# Gallus gallus Tyrosine-protein kinase (CSK) [P41239]

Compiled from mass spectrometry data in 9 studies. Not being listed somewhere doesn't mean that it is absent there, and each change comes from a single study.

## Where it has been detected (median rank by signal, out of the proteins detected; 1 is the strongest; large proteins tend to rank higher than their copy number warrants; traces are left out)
- bursa of Fabricius (Gallus gallus with Reticuloendotheliosis virus)	#130 of 5600 (1 study)
- DT40 cells	#810 of 5100 (2 studies, 660 to 970)
- chondrogenic micromass culture	#1300 of 5900 (1 study)
- embryonic fibroblasts	#850 of 2300 (1 study)
- DF-1 cells	#1100 of 2800 (1 study)
- brain	#1600 of 6300 (1 study)
- DF-1 cells (Gallus gallus with Infectious bursal disease virus)	#1600 of 2900 (1 study)
- midbrain	#2300 of 5800 (1 study)
- liver	#2500 of 5300 (1 study)

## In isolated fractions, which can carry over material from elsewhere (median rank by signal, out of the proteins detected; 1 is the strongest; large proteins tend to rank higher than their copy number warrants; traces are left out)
- DT40 cells, chromatin	#620 of 4200 (1 study)

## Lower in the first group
- chondrogenic micromass cultures from chicken embryonic limb bud chondroprogenitor cells | day 15 vs day 1 of chondrogenic culture | 1.5× (n=3)